Oryza sativa P0648C09.9 Cytosolic factor-like protein

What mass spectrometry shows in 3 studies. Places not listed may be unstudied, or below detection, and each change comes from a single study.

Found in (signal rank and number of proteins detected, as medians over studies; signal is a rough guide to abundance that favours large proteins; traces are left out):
* seedling | rank 250 of 4200 (1 study)
* shoot (Oryza sativa with Rhizoctonia solani) | rank 580 of 4300 (1 study)
* shoot | rank 670 of 4300 (1 study)

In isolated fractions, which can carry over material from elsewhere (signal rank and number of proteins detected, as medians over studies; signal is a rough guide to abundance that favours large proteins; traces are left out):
* etiolated seedling, plasma membrane | rank 15 of 1500 (1 study)
* shoot, extracellular vesicles | rank 25 of 3900 (1 study)
* leaf, plasma membrane | rank 36 of 2000 (1 study)
* leaf sheath, plasma membrane | rank 43 of 1900 (1 study)
* shoot, extracellular vesicles (Oryza sativa with Rhizoctonia solani) | rank 60 of 3300 (1 study)

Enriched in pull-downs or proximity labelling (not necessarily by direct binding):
* pull-down from GPX1-overexpressing line vs wild type, in pull-downs from native extracts of 2-week-old rice seedlings: 3× (n=3)